**ATP synthase F(1) complex subunit delta, mitochondrial (Atp5f1d) in Rattus norvegicus [P35434]**

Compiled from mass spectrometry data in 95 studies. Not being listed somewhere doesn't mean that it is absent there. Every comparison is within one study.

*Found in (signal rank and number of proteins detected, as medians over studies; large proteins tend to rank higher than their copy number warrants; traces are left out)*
glomerulus | no. 12 of 6200 (1 study)
kidney tubules | no. 13 of 5900 (1 study)
atrial cardiomyocytes | no. 44 of 4400 (1 study)
spinal dorsal horn | no. 38 of 1700 (1 study)
cerebellar white matter | no. 74 of 4900 (1 study)
kidney | no. 82 of 4000 (6 studies, 59 to 580)
cerebellum molecular layer | no. 96 of 5100 (1 study)
cerebral cortex | no. 92 of 3900 (1 study)
skeletal muscle | no. 92 of 2600 (2 studies, 82 to 100)
submandibular gland | no. 130 of 4700 (1 study)
bone marrow mesenchymal stromal cells | no. 190 of 7300 (1 study)
right ventricle | no. 76 of 1000 (1 study)
muscle | no. 92 of 1400 (1 study)
NR8383 cells | no. 190 of 6000 (1 study)
spinal cord | no. 180 of 5500 (4 studies, 56 to 300)
trigeminal ganglion | no. 200 of 4800 (1 study)
heart | no. 140 of 2100 (13 studies, middle half 86 to 360)
spermatocytes | no. 240 of 4300 (1 study)
Sertoli cells | no. 250 of 4400 (1 study)
primary hepatocytes | no. 180 of 2200 (1 study)
heart left ventricle | no. 240 of 3000 (6 studies, 51 to 1100)
cochlea | no. 210 of 2000 (1 study)
heart ventricle | no. 220 of 2100 (1 study)
cardiomyocytes | no. 300 of 3500 (4 studies, 45 to 420)
brain | no. 280 of 3000 (8 studies, middle half 160 to 510)
spermatids | no. 340 of 4200 (1 study)
liver | no. 300 of 3000 (10 studies, middle half 250 to 380)
neocortex | no. 320 of 3300 (1 study)
testis | no. 320 of 3000 (4 studies, 240 to 380)
cultured neuronal cells | no. 490 of 6300 (1 study)
medial amygdala | no. 420 of 4500 (1 study)
cortical neurons | no. 420 of 4700 (1 study)
lung | no. 460 of 5100 (3 studies, 360 to 1100)
spleen | no. 370 of 2600 (1 study)
hippocampus | no. 560 of 4400 (9 studies, middle half 240 to 1000)
cardiac fibroblasts | no. 480 of 2800 (1 study)
INS-1 832/13 cells | no. 550 of 3200 (1 study)
colon | no. 410 of 1800 (1 study)
plantaris muscle | no. 340 of 1100 (1 study)
ependymal cells | no. 350 of 1100 (1 study)
lateral septum | no. 670 of 3800 (1 study)
blood | no. 420 of 1400 (1 study)
nucleus accumbens | no. 960 of 5900 (2 studies, 67 to 1900)
INS-1 cells | no. 940 of 5000 (1 study)
INS-1E cells | no. 1400 of 10000 (1 study)
medial prefrontal cortex | no. 1000 of 4500 (1 study)
C6 cells | no. 580 of 1100 (2 studies, 490 to 680)
visual cortex | no. 880 of 1900 (1 study)
RCS cells | no. 1200 of 3400 (1 study)
oligodendrocyte precursor cells | no. 1200 of 3400 (1 study)
frontal cortex | no. 2100 of 5800 (2 studies, 910 to 3400)
PC12 cells | no. 1800 of 3700 (2 studies, 880 to 2700)
thymus | no. 2400 of 3800 (1 study)
neurointermediate lobe of pituitary | no. 4500 of 7000 (1 study)

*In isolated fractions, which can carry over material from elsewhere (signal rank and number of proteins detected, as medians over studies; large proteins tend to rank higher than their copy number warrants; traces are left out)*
liver, microsomes | no. 170 of 5400 (1 study)
right ventricle, mitochondria | no. 180 of 2500 (1 study)
kidney, mitochondria | no. 110 of 810 (1 study)
INS-1E cells, membranes | no. 400 of 9300 (1 study)
hippocampus, synaptosomes | no. 200 of 2100 (1 study)
striatum, membranes | no. 280 of 2400 (1 study)
heart, mitochondria | no. 210 of 790 (1 study)
PC12 cells, culture medium | no. 270 of 1200 (1 study)
INS-1E cells, nucleus | no. 1600 of 9300 (1 study)

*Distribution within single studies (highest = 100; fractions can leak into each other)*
heart 100, skeletal muscle 38, kidney 25, brain 21, down to lung 4
kidney 100, skeletal muscle 80, testis 20, lung 14
kidney 100, brain 82, liver 66, testis 35
fractions of INS-1E cells: membranes 100, whole 29, nucleus 23, cytoplasm 1

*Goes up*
ZSF1 obese HFpEF vs WKY control, in liver of rats: 1.6-fold (n=5)

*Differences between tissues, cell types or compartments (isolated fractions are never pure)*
cardiac fibroblasts vs cardiomyocytes, in Rattus norvegicus: 3-fold lower (n=3)
defect callus with scaffold vs contralateral bone, diabetic rats, 21 days, in femoral bone tissue of rats: 1.7-fold higher (n=4)
cytoplasm vs total lysate, in Rattus norvegicus INS-1E cells: 38-fold lower (n=3)
membrane fraction vs total lysate, in Rattus norvegicus INS-1E cells: 2.8-fold higher (n=3)
kidney vs lung, in Rattus norvegicus: 8-fold higher (n=8, technical repeats)
lung vs kidney, in Rattus norvegicus: 7.8-fold lower (n=4)
skeletal muscle vs liver, both fresh frozen, in Rattus norvegicus: 3-fold higher (n=4)
skeletal muscle vs heart, in Rattus norvegicus: 2.2-fold lower (n=8, technical repeats)
testis vs liver, both fresh frozen, in Rattus norvegicus: 2.6-fold lower (n=4)
testis vs kidney, in Rattus norvegicus: 4.8-fold lower (n=4)
testis vs liver, in Rattus norvegicus: 1.8-fold lower (n=3)